**NOP2/Sun RNA methyltransferase 5 (NSUN5) in Chlorocebus sabaeus**

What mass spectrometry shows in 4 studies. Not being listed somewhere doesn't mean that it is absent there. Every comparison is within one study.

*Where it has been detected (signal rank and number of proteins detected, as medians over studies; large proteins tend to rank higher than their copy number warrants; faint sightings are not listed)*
• Vero E6 cells  rank 1700 of 5100 (2 studies, 1500 to 1800)
• Vero E6 cells (Chlorocebus sabaeus with Severe acute respiratory syndrome coronavirus 2)  rank 2200 of 4400 (3 studies, 910 to 3000)
• COS-7 cells  rank 4400 of 7900 (1 study)